# Pseudomonas putida PP_4692 (Aminotransferase, class I)

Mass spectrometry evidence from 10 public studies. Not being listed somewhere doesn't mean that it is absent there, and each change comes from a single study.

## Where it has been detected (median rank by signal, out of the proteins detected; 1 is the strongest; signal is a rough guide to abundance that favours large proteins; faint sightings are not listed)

cultured cells | no. 1200 of 2100 (10 studies)

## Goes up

24 h vs 8 h in deepwell plates — Pseudomonas putida KT2440 engineered strain 2595 — 1.7× (n=3)

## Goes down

2 g/L isoprenol vs glucose — Pseudomonas putida KT2440 wild-type cells carrying plasmid pTE518 — 2.4× (n=2)